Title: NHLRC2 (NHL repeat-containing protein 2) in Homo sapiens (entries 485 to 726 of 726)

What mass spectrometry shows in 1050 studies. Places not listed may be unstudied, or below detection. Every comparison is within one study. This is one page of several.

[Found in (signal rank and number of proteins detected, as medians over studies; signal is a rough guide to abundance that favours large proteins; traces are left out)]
- colon submucosa/wall [#2000 of 3000 (1 study)]
- meibomian gland carcinoma cells [#2200 of 3800 (1 study)]
- OE33 cells [#2400 of 4600 (2 studies, 2400 to 2500)]
- BeWo b30 cells [#2300 of 4000 (1 study)]
- brainstem [#2300 of 4000 (1 study)]
- kidney [#2300 of 4200 (4 studies, 1800 to 2700)]
- PLB-985 cells [#2800 of 5900 (1 study)]
- T2 cells [#2500 of 4700 (1 study)]
- OE19 cells [#2100 of 3200 (1 study)]
- HUVEC-CS cells [#2800 of 5900 (1 study)]
- Mono-Mac-6 cells [#2800 of 6000 (1 study)]
- frontal cortex [#2700 of 5500 (2 studies, 2400 to 3000)]
- dermal lymphatic endothelial cells [#2500 of 4600 (1 study)]
- SK-N-SH cells (Homo sapiens with Japanese encephalitis virus) [#2100 of 3200 (1 study)]
- CD8+ T cells [#2000 of 2900 (1 study)]
- SD-1 cells [#2800 of 5700 (1 study)]
- MOLM-13 cells [#2800 of 5800 (3 studies, 1400 to 3200)]
- colorectal tumor [#2600 of 5100 (4 studies, 1900 to 3000)]
- SKM-1 cells [#2800 of 6000 (1 study)]
- SW480 and SW620 cells [#2200 of 3700 (1 study)]
- KG-1 cells [#2900 of 6000 (1 study)]
- rectal cancer [#2300 of 4000 (1 study)]
- kidney organoids [#2300 of 3800 (2 studies, 1800 to 2800)]
- HFFF-TERT fibroblasts (Homo sapiens with human cytomegalovirus) [#2800 of 5800 (1 study)]
- MD55A3 cells [#3300 of 7700 (1 study)]
- hCMEC/D3 cells [#2800 of 5500 (2 studies, 2200 to 3300)]
- colon [#2500 of 4400 (5 studies, 1800 to 3100)]
- HMEC-1 cells [#2200 of 3300 (1 study)]
- skin-derived mast cells [#2400 of 4100 (1 study)]
- C-28/I2 cells [#2300 of 3800 (1 study)]
- MIA PaCa-2 cells [#2900 of 6100 (8 studies, middle half 2300 to 3100)]
- honeycomb cyst airway [#2200 of 3500 (1 study)]
- breast tumor [#2600 of 4900 (3 studies, 1800 to 2700)]
- choroid plexus organoids [#3000 of 6300 (1 study)]
- muscle-tendon tissue [#2100 of 3000 (1 study)]
- podocytes [#2000 of 2900 (1 study)]
- BT40 cells [#2600 of 4600 (1 study)]
- bone marrow plasma cells [#2600 of 4900 (2 studies, 1500 to 3800)]
- KG-1a cells [#2900 of 6000 (1 study)]
- stem cell-derived cerebral organoids [#2800 of 5600 (1 study)]
- trophectoderm-like cells [#3500 of 8600 (1 study)]
- WPMY-1 cells [#2100 of 3100 (1 study)]
- leukemic stem/progenitor cells [#3400 of 7800 (1 study)]
- DKFZ-BT66 cells [#2900 of 5700 (1 study)]
- urinary bladder [#2600 of 4600 (1 study)]
- PNT1A cells [#2800 of 5300 (1 study)]
- primary hepatocytes [#2800 of 5400 (2 studies, 2800 to 2900)]
- placental villi (Homo sapiens with Zika virus) [#2200 of 3200 (1 study)]
- hippocampus [#2700 of 4700 (2 studies, 2400 to 2900)]
- pancreatic tumor epithelium [#2200 of 3200 (1 study)]
- Hs 578T cells [#2900 of 5600 (2 studies, 2100 to 3800)]
- mature monocyte-derived dendritic cells (Homo sapiens with human herpesvirus 1) [#2400 of 3800 (1 study)]
- AGS cells [#2800 of 5300 (3 studies, 2500 to 3000)]
- CD4+CCR6+ T cells [#2800 of 5000 (1 study)]
- olfactory bulb [#2300 of 3300 (1 study)]
- CD34+ hematopoietic stem/progenitor cells [#3300 of 7000 (1 study)]
- nasal epithelium ALI culture [#2600 of 4300 (1 study)]
- lung microvascular endothelial cells [#2700 of 4600 (1 study)]
- ovarian carcinoma [#2600 of 4400 (1 study)]
- SK-N-SH cells [#2300 of 3300 (1 study)]
- nasal epithelium ALI culture (Homo sapiens with Severe acute respiratory syndrome coronavirus 2) [#2600 of 4300 (1 study)]
- ileum [#2400 of 3500 (1 study)]
- NLF cells [#2400 of 3600 (1 study)]
- pancreatic cancer cell lines [#2300 of 3500 (1 study)]
- NCI-H2030 cells [#3000 of 5600 (2 studies, 2600 to 3400)]
- iPSC-derived cardiomyocyte differentiation culture [#2600 of 4400 (1 study)]
- iPSC-derived podocytes [#2300 of 3400 (1 study)]
- SK-MEL-239 cells [#2700 of 4700 (1 study)]
- trophoblast stem cells [#2900 of 5200 (2 studies, 2800 to 2900)]
- AML cells [#3000 of 5700 (3 studies, 2800 to 3200)]
- temporal lobe [#2500 of 3800 (1 study)]
- UT-7 cells [#3100 of 5900 (1 study)]
- RS4;11 cells [#3100 of 5800 (1 study)]
- jejunal enteroids [#3300 of 6700 (1 study)]
- NCI-H23 cells [#3200 of 6100 (2 studies, 2500 to 3900)]
- jejunal mucosa [#3300 of 6400 (1 study)]
- stem cell-derived islets [#2800 of 4700 (1 study)]
- microglia [#3500 of 7200 (1 study)]
- fibroblasts (Homo sapiens with Human betaherpesvirus 5) [#3400 of 6900 (1 study)]
- LP-1 cells [#3700 of 8100 (1 study)]
- BT-20 cells [#3200 of 6000 (2 studies, 2600 to 3800)]
- OV231 cells [#3500 of 7200 (1 study)]
- substantia nigra [#3000 of 5200 (1 study)]
- OCI-AML2 cells [#3000 of 5200 (2 studies, 3000 to 3100)]
- A549-ACE2 cells (Homo sapiens with Severe acute respiratory syndrome-related coronavirus) [#3200 of 5700 (1 study)]
- PEO1 cells [#3300 of 6300 (1 study)]
- MV4-11 cells [#3500 of 7000 (4 studies, 2000 to 4000)]
- mature monocyte-derived dendritic cells [#2600 of 3800 (1 study)]
- KMS-34 cells [#2900 of 4700 (1 study)]
- hESC-derived organoids [#3600 of 7200 (1 study)]
- HEL92.1.7 cells [#3200 of 5800 (1 study)]
- EOL-1 cells [#3300 of 5900 (1 study)]
- pluripotent stem cells [#3200 of 5600 (1 study)]
- HBEC3-KT cells [#2900 of 4600 (1 study)]
- skull bone marrow [#2900 of 4300 (1 study)]
- monocyte-derived mature dendritic cells (Homo sapiens with Human alphaherpesvirus 1) [#2700 of 3900 (1 study)]
- kidney tubules [#3100 of 5000 (1 study)]
- CD4+ T cells [#3900 of 7700 (2 studies, 2500 to 5200)]
- OCI-AML5 cells [#3400 of 5900 (1 study)]
- SIG-M5 cells [#3400 of 5800 (1 study)]
- AC16 cells (Homo sapiens with Severe acute respiratory syndrome coronavirus 2) [#3000 of 4400 (1 study)]
- astrocytes [#3100 of 4800 (2 studies, 2800 to 3500)]
- NT2-D1 cells [#3200 of 5000 (1 study)]
- pancreatic stroma [#3300 of 5300 (1 study)]
- DAOY cells [#3500 of 5900 (2 studies, 2800 to 4200)]
- astrocytes (Homo sapiens with Severe acute respiratory syndrome coronavirus 2) [#3400 of 5600 (1 study)]
- SEM cells [#4100 of 8100 (1 study)]
- AMO-1 cells [#3300 of 5300 (1 study)]
- OCI-AML3 cells [#3600 of 6000 (1 study)]
- HLE-B3 cells [#3100 of 4600 (1 study)]
- cerebral cortex [#3500 of 5600 (3 studies, 1400 to 3800)]
- oral squamous cell carcinoma [#3100 of 4600 (1 study)]
- astrocytes (Homo sapiens with Human immunodeficiency virus 1 with Severe acute respiratory syndrome coronavirus 2) [#3500 of 5600 (1 study)]
- peripheral blood leukemia cells [#3500 of 5600 (3 studies, 3300 to 3800)]
- tumor pericytes [#3500 of 5600 (1 study)]
- mobilized peripheral blood CD34+ cells [#4300 of 8300 (1 study)]
- pelvis bone marrow [#3500 of 5500 (1 study)]
- temporal cortex [#3500 of 5300 (1 study)]
- bladder cancer cell lines [#3400 of 4900 (1 study)]
- KYSE-270 cells [#4400 of 8300 (1 study)]
- valve interstitial cells [#4200 of 7600 (1 study)]
- pelvis [#3600 of 5400 (1 study)]
- LM3 cells [#3600 of 5300 (1 study)]
- skull [#3500 of 5100 (1 study)]
- SU.86.86 cells [#4400 of 7900 (1 study)]
- KBM-7 cells [#4300 of 7500 (1 study)]
- peripheral blood AML blasts [#3700 of 5500 (1 study)]
- vertebra [#3800 of 5700 (1 study)]
- MOLT-4 cells [#4000 of 6100 (1 study)]
- hepatic stellate cells [#4300 of 6400 (1 study)]
- CD8+ CAR-T cells [#4300 of 6400 (1 study)]
- hippocampal graft (Homo sapiens with Mus musculus) [#4900 of 7600 (1 study)]

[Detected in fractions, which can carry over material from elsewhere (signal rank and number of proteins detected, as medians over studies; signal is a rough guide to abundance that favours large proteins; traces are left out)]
- fibroblasts, cytosol [#400 of 6100 (1 study)]
- fibroblasts, cytosol (Homo sapiens with Murine respirovirus) [#410 of 5900 (1 study)]
- hippocampus, RIPA buffer extract [#580 of 4200 (1 study)]
- platelets, secretome [#480 of 1900 (1 study)]
- MDA-MB-231 cells, culture medium [#630 of 3000 (1 study)]
- breast adipose tissue, extracellular vesicles [#560 of 2300 (1 study)]
- MDA-MB-231 cells, cytosol [#1100 of 4200 (1 study)]
- LS1034 cells, culture medium [#1300 of 5700 (1 study)]
- HEK293 cells, cytosol [#1000 of 3500 (1 study)]
- HEK293F cells, cytoplasm [#1300 of 5700 (1 study)]
- HEK293 cells, soluble fraction [#1200 of 4200 (1 study)]
- HEK293T cells, microsomes [#1600 of 6400 (1 study)]
- LAPC-4 cells, extracellular vesicles [#1700 of 5600 (1 study)]
- IMR-90 cells, soluble fraction [#1900 of 7100 (1 study)]

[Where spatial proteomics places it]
- cytosol [U2OS cells, Flp-In 293 cells, HEK293 cells, SGBS adipocytes, SGBS preadipocytes, iNeurons, iPSC-CMs, CFBE41o- cells, A549 cells]

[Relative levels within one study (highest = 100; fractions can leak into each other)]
- MDA-MB-231 cells 100, SUM185PE cells 91, MDA-MB-453 cells 77, MDA-MB-468 cells 68, down to HCC1937 cells 55
- liver sinusoidal endothelial cells 100, hepatic stellate cells 31, hepatocytes 15, Kupffer cells 13
- RKO cells 100, HT-29 cells 75, induced pluripotent stem cells 48
- MM6 cells 100, ME-1 cells 95, HL-60 cells 85, PL-21 cells 82, down to MM1 cells 32
- A375 cells 100, SH-4 cells 90, SK-MEL-1 cells 81, RPMI-7951 cells 53, down to SK-MEL-3 cells 32
- COR-L24 cells 100, TT cells 69, KYSE-270 cells 11, SU.86.86 cells 9
- SK-N-AS cells 100, HEK293T cells 90, CAL-33 cells 60, Jurkat cells 45
- SNU-387 cells 100, HLF cells 87, HLE cells 80, PH5CH hepatocytes 79, down to HuH-6 cells 35
- LPS141 cells 100, SK-MEL-147 cells 81, NCI-H1975 cells 79, SK-MEL-2 cells 77, down to Jurkat cells 42
- Panc 10.05 cells 100, PANC-1 cells 69, HPAC cells 65, AsPC-1 cells 59, down to MIA PaCa-2 cells 27
- SNU-387 cells 100, HLF cells 87, HLE cells 80, PH5CM-LTb1 cells 78, down to Huh-6 cells 35
- CaOV3 cells 100, OVSAHO cells 69, A2780 cells 65, SK-OV-3 cells 64, down to KURAMOCHI cells 48
- fractions of neural stem cells: cytosol 100, whole 84, nucleus 28
- fractions of HEK293T cells: whole 100, microsomes 66, SEC61b-positive ER membrane vesicles 45
- fractions of MDA-MB-231 cells: blebbisomes 100, motile vesicles 78, small extracellular vesicles 71, large extracellular vesicles 39

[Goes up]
- PeS-9 (4 µM, 48 h) vs DMSO vehicle [human 22Rv1 prostate cancer cells]: 1.6× (n=3)
- dBET6-resistant vs parental [human A1847 ovarian cancer cells]: 1.9× (n=4)
- embryoid body differentiation vs undifferentiated stem cells [embryoid bodies differentiated from human H9 embryonic stem cells vs human H9 embryonic stem cells]: 1.7× (n=3)
- MG132 vs DMSO in cysteine-free medium [human HEK293T cells]: 1.6× (n=4)
- HNF4A DNA-binding domain deletion vs wild type, at day 16 [immature hepatocytes (day 16 of differentiation) derived from human embryonic stem cells]: 1.8× (n=4)
- day 7 vs day 0 of differentiation [human imBMEP-A immortalized bone marrow erythroid progenitor cells]: 2.4× (n=8)
- Ngn2-induced neurons (18 days) vs hiPSCs [human hiPSC-derived Ngn2-induced neurons vs human hiPSCs]: 2× (n=2)
- day 1 vs day 0 of neuronal differentiation [H9 human embryonic stem cells differentiating into induced neurons by NGN2 induction]: 1.6× (n=2)
- day 2 vs day 0 of neuronal differentiation [H9 human embryonic stem cells differentiating into induced neurons by NGN2 induction]: 1.8× (n=2)
- day 4 vs day 0 of neuronal differentiation [H9 human embryonic stem cells differentiating into induced neurons by NGN2 induction]: 2.2× (n=2)
- day 6 vs day 0 of neuronal differentiation [H9 human embryonic stem cells differentiating into induced neurons by NGN2 induction]: 2.3× (n=2); this study has 3 more such comparisons
- day 60 vs day 5 of maturation, wild type [human iPSC-derived cardiomyocytes]: 2.2× (n=3)
- day 60 vs day 5 of maturation, cTnC D65A mutant [human iPSC-derived cardiomyocytes]: 2.1× (n=3)
- day 17 of differentiation vs day 0 [human induced pluripotent stem cells differentiated into keratinocytes in culture]: 1.8× (n=5)
- day 3 of neuronal differentiation vs undifferentiated iPSCs [human KOLF2.1J iPSCs differentiated into neurons in culture]: 1.8× (n=5)
- day 7 of neuronal differentiation vs undifferentiated iPSCs [human KOLF2.1J iPSCs differentiated into neurons in culture]: 1.5× (n=5)
- day 10 of neuronal differentiation vs undifferentiated iPSCs [human KOLF2.1J iPSCs differentiated into neurons in culture]: 1.6× (n=5)
- day 14 of neuronal differentiation vs undifferentiated iPSCs [human KOLF2.1J iPSCs differentiated into neurons in culture]: 1.5× (n=5)
- differentiation day 4 (96 h) vs proliferating myoblasts (day -1) [immortalized human KM155C25 skeletal muscle satellite cells]: 1.5× (n=3)
- MALAT1 knockdown vs negative control [human LM3 hepatocellular carcinoma cells]: 2.5× (n=3)
- MDA-MB-231 triple-negative breast cancer cells vs non-tumorigenic MCF-10A cells [human MDA-MB-231 breast cancer cells vs human MCF-10A breast epithelial cells]: 2.2× (n=9)
- day 21 neural stem cells vs day 0 iPSCs [3D neural stem cell spheroids derived from human SBAD2 iPSCs by neural induction vs human SBAD2 induced pluripotent stem cells]: quantified only in D21 control (n=5)
- ZNF217 knockout vs wild type [human RC-K8 lymphoma cell clones]: 1.3× (n=4)
- 2 days after wounding vs 1 day after wounding [full-thickness skin biopsies from leg wounds of healthy older adults]: 1.4× (n=14)
- 4 days vs 0 min of differentiation [human pluripotent stem cells differentiating into cerebral organoids]: 1.5× (n=4)
- 8 days vs 0 min of differentiation [human pluripotent stem cells differentiating into cerebral organoids]: 2× (n=4)
- semantic dementia vs non-demented controls [laser-microdissected grey matter of temporal cortex from human post-mortem brain]: 1.8× (n=22)
- early-onset Alzheimer's disease vs age-matched cognitively unimpaired younger controls [post-mortem middle temporal lobe grey matter from human donors]: 1.6× (n=11)

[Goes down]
- gemcitabine (20 nM, 24 h) vs untreated [human A375 melanoma cells]: 1.8× (n=3)
- BT-549 triple-negative breast cancer cells vs non-tumorigenic MCF-10A cells [human BT-549 breast cancer cells vs human MCF-10A breast epithelial cells]: 2.5× (n=9)
- neoplastic parenchyma vs histologically healthy acinar parenchyma [microdissected parenchymal regions of pancreas from pancreatic ductal adenocarcinoma patients]: 1.5× (n=9)
- HCMV infection (72 h) vs mock, in wild-type cells [human HFF-1 foreskin fibroblasts]: 1.6× (n=4)
- MG132 (from 2 h after infection) vs no MG132, in vaccinia virus infection at 12 h [human HFFF-TERT fibroblasts]: 1.4× (n=3)
- PSTK knockout vs wild type [human HT-1080 cells]: 2× (n=5)
- PSTK knockout vs wild type, both treated with BSO [human HT-1080 cells]: 2.2× (n=5)
- iPSC 201B7 vs parental dermal fibroblasts [human induced pluripotent stem cells 201B7 vs human dermal fibroblasts HDF1388 in culture]: 1.6× (n=3)
- aneurysm tissue without thrombus vs control aorta [infrarenal abdominal aorta tissue from human adults]: 4.3× (n=5)
- day 5 vs day 3 of doxycycline-induced NGN3 differentiation [human NGN3-inducible iPSC-derived neurons (NGN3m line) differentiated in culture]: 1.6× (n=3)
- day 7 of differentiation vs day 0 iPSCs [human Ff-I01 iPSCs differentiated into hepatocyte-like cells in 2D culture]: 2.2× (n=3)
- day 9 of differentiation vs day 0 iPSCs [human Ff-I01 iPSCs differentiated into hepatocyte-like cells in 2D culture]: 2.1× (n=3)
- day 11 of differentiation vs day 0 iPSCs [human Ff-I01 iPSCs differentiated into hepatocyte-like cells in 2D culture]: 2.6× (n=3)
- day 13 of differentiation vs day 0 iPSCs [human Ff-I01 iPSCs differentiated into hepatocyte-like cells in 2D culture]: 2.7× (n=3); this study has 2 more such comparisons
- lymphocyte-rich hepatocellular carcinoma vs adjacent normal tissue [formalin-fixed paraffin-embedded liver tissue from patients with hepatocellular carcinoma]: 2.4× (n=13)
- hepatocellular carcinoma tumor vs adjacent non-tumorous liver [immune cell-depleted cell pellets (tumor, hepatocyte and stromal cells) from liver tissue of patients with hepatocellular carcinoma]: 1.6× (n=29)
- NEDD4 siRNA knockdown vs control siRNA [human MDA-MB-231 breast cancer cells]: 1.6× (n=3)
- palbociclib (7 days) vs DMSO [serum-free culture medium of human MDA-MB-231 breast cancer cells]: 1.4× (n=3)
- doxycycline-induced EWSR1-FLI1 knockdown vs untreated [human MHH-ES-1 Ewing sarcoma cells with doxycycline-inducible EWSR1-FLI1 shRNA]: 1.8× (n=3)
- acinar cell carcinoma vs normal [formalin-fixed paraffin-embedded pancreas tissue from people]: 1.8× (n=9)
- pancreatic ductal adenocarcinoma vs normal [formalin-fixed paraffin-embedded pancreas tissue from people]: 2.3× (n=9)
- 5 uM brequinar (24 h) vs DMSO [human PaTu-8902 pancreatic cancer cells]: 1.4× (n=3)
- 500 nM brequinar (7 days) vs DMSO [human PaTu-8902 pancreatic cancer cells]: 1.7× (n=3)
- 5 uM brequinar (7 days) vs DMSO [human PaTu-8902 pancreatic cancer cells]: 1.5× (n=3)
- PC3 prostate cancer cells vs benign RWPE-1 cells, both in MEM [human PC3 prostate cancer cells vs human RWPE-1 benign prostate epithelial cells]: 1.7× (n=3)
- FB23-2 (8 µM, 24 h) vs DMSO [patient-derived SU-DIPGXIII diffuse midline glioma cells]: 2× (n=3)
- type B3 thymoma vs type A thymoma [human thymus tissue]: 2.8× (n=5)

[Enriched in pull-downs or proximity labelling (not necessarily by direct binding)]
- BirA*-FLAG-HDLBP induced (doxycycline) vs uninduced, both with biotin [streptavidin pull-downs of biotinylated proteins from human HEK293 Flp-In T-REx cells carrying BirA*-FLAG-HDLBP]: quantified only in HDLBP BioID (n=2)
- E326K GCase pull-down vs empty vector control [anti-FLAG pull-downs from human Flp-In T-REx HEK293 cells inducibly expressing V5-FLAG-tagged GCase or empty vector]: 4× (n=2)
- alkyne probe ABP865 pull-down vs DMSO [streptavidin pull-downs of probe-labelled HEK293 cell lysate]: quantified only in Probe ABP865 (n=3)
- APEX2-CCNF biotinylation with biotin-phenol vs without biotin-phenol [streptavidin pull-downs from human SH-SY5Y cells stably expressing myc-APEX2-CCNF]: 3.5× (n=3)

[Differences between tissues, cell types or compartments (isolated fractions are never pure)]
- primary adipocytes vs stromal vascular fraction [Homo sapiens]: 1.7× higher (n=7)
- nucleus vs cytosol, resting cells [Homo sapiens CD4+ T cells]: 3.2× lower (n=3)
- membrane/organelle fraction vs cytosol, resting cells [Homo sapiens CD4+ T cells]: 3.4× lower (n=3)
- fibroblastic foci vs IPF alveoli [laser-capture microdissected formalin-fixed lung tissue from humans]: 2.5× lower (n=12)
- foreskin fibroblasts vs H9 embryonic stem cells [Homo sapiens]: 1.7× higher (n=3)
- foreskin fibroblasts vs HS980 embryonic stem cells [Homo sapiens]: 1.7× higher (n=3)
- nuclear fraction vs cytoplasmic fraction [Homo sapiens HEK293F cells]: 4.6× lower (n=4)
- microsomes vs cell lysate [human HEK293T cells expressing cleavable epitope-tagged SEC61b]: 1.5× lower (n=3)
- HepG2 cells vs PH5CH hepatocytes [Homo sapiens]: 1.5× lower (n=3)
- HT-29 cells vs iPSCs [Homo sapiens]: 1.5× higher (n=3)
- HUVECs vs iPSCs [Homo sapiens]: 2.5× higher (n=3)
- neurites vs somata, wild-type ZNF804A [Homo sapiens iPSC-derived cortical neurons]: 2.5× higher (n=5)
- KURAMOCHI vs CAOV3 cells [Homo sapiens]: 2.1× lower (n=6)
- liver sinusoidal endothelial cells vs hepatocytes [Homo sapiens]: 4.9× higher (n=3)
- nucleus vs whole cell input [human neural stem cells]: 2.7× lower (n=4)
- nucleus vs cytosol [human neural stem cells]: 3.4× lower (n=4)
- hSYN1::dTomato+ neurons vs SOX2::EGFP+ progenitors at day 60 [Homo sapiens]: 1.5× lower (n=3)
- hSYN1::dTomato+ neurons vs SOX2::EGFP+ progenitors at day 90 [Homo sapiens]: 1.4× lower (n=3)
- hSYN1::dTomato+ neurons vs SOX2::EGFP+ progenitors at day 120 [Homo sapiens]: 1.4× lower (n=3)
- RKO cells vs iPSCs [Homo sapiens]: 2.1× higher (n=3)

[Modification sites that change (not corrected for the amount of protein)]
- K498 acetylation (Q8NBF2): HDAC3 knockout with catalytically inactive HDAC3 vs wild type [human HAP1 cells]: 1.5× lower (n=3)